F-box and leucine-rich repeat protein 18 (Fbxl18) in Mus musculus

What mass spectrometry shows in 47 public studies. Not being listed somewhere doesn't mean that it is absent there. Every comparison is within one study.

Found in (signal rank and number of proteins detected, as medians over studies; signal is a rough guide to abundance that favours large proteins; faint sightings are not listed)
  cortex  rank 2200 of 6700 (1 study)
  podocytes  rank 2600 of 7400 (1 study)
  mini-oocytes  rank 2700 of 6000 (1 study)
  cortical neurons  rank 3300 of 7700 (2 studies, 3200 to 3400)
  anterior presomitic mesoderm  rank 3300 of 7500 (1 study)
  somites  rank 3300 of 7500 (1 study)
  neocortex  rank 2800 of 5100 (1 study)
  retinal progenitor cells  rank 2700 of 4700 (1 study)
  hippocampal neurons  rank 3400 of 7300 (2 studies, 3300 to 3500)
  full-grown oocytes  rank 2700 of 4200 (1 study)
  NSC-34 cells  rank 3300 of 6300 (1 study)
  head  rank 3200 of 5800 (1 study)
  gastruloids  rank 3100 of 5500 (1 study)
  embryo  rank 3200 of 5700 (1 study)
  embryonic stem cells  rank 3300 of 6100 (4 studies, 1400 to 4100)
  posterior presomitic mesoderm  rank 3700 of 7400 (1 study)
  hepatoma cells  rank 4100 of 8600 (1 study)
  primary neurons  rank 4200 of 9200 (1 study)
  N9 microglia  rank 3500 of 6300 (1 study)
  cerebral cortex  rank 4000 of 7900 (2 studies, 3400 to 4600)
  hippocampus  rank 4000 of 7300 (6 studies, 2100 to 4700)
  C2C12 cells  rank 4000 of 7200 (1 study)
  MH22a cells  rank 3800 of 6300 (1 study)
  cortical astrocytes  rank 3900 of 6500 (1 study)
  retina  rank 3700 of 5800 (1 study)
  B cells  rank 4200 of 7500 (1 study)
  BV-2 cells  rank 4600 of 8100 (1 study)
  neural progenitor cells  rank 4100 of 6300 (1 study)
  brain  rank 4500 of 7600 (6 studies, 3700 to 6100)
  prefrontal cortex  rank 4200 of 6200 (1 study)
  pluripotent stem cells  rank 4700 of 7000 (1 study)
  glomeruli  rank 5800 of 9700 (1 study)
  embryonic fibroblasts  rank 5500 of 8400 (2 studies, 5400 to 5700)
  thalamus  rank 5700 of 8800 (1 study)
  lung  rank 6100 of 9700 (1 study)
  IMG microglial cells  rank 5700 of 8100 (1 study)
  kidney  rank 7100 of 11000 (1 study)
  liver  rank 7200 of 11000 (1 study)

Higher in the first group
  anti-IgM + IL-4 (40 h) vs naive, in B cells purified from lymph nodes of adult C57BL/6 mice: 1.6-fold (n=3)
  GATA-2 -77 enhancer mutant vs wild type, in FACS-sorted blood progenitor cells from mice: 1.5-fold (n=3)
  48 h of epiblast-like cell induction vs untreated, in mouse embryonic stem cells (E14TG2a) differentiated towards epiblast-like cells: 2.1-fold (n=4)
  72 h of epiblast-like cell induction vs untreated, in mouse embryonic stem cells (E14TG2a) differentiated towards epiblast-like cells: 2-fold (n=4)
  serum/LIF steady state vs 2iL ground state, in mouse E14Tg2a embryonic stem cells: 1.8-fold (n=3)
  epiblast-like stem cells (72 h) vs 2iL ground state, in mouse E14Tg2a embryonic stem cells: 1.9-fold (n=3)
  2iL to serum/LIF for 1 day vs 2iL, in mouse E14Tg2a embryonic stem cells: 1.5-fold (n=3)
  2iL to serum/LIF for 3 days vs 2iL, in mouse E14Tg2a embryonic stem cells: 1.7-fold (n=3)
  2iL to serum/LIF for 7 days vs 2iL, in mouse E14Tg2a embryonic stem cells: 1.6-fold (n=3)
  72 h vs 0 h, in mouse embryonic stem cell-derived gastruloids: 1.8-fold (n=3)
  120 h vs 0 h, in mouse embryonic stem cell-derived gastruloids: 1.7-fold (n=3)
  E15.5 vs E14, in neocortex lysate of CD-1 mice: 1.7-fold (n=3)

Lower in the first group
  4 weeks vs 1 week of age, in brain of C57BL/6J mice: 1.7-fold (n=9)
  CD3/CD28 activation for 48 h vs non-stimulated, empty vector, in primary CD4+ T cells from mice transduced with an empty vector: 1.9-fold (n=4)